Title: purM (Phosphoribosylformylglycinamidine cyclo-ligase), Proteus mirabilis [B4EY89]

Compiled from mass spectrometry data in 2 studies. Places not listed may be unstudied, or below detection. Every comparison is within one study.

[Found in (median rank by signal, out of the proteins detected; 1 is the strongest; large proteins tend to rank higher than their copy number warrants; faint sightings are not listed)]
• cultured cells [rank 420 of 1700 (1 study)]
• biofilm (Proteus mirabilis with Escherichia coli) [rank 990 of 5300 (1 study)]
• biofilm (Proteus mirabilis with Escherichia coli with Enterococcus faecalis) [rank 1100 of 5700 (1 study)]
• biofilm (Proteus mirabilis with Enterococcus faecalis) [rank 1100 of 5000 (1 study)]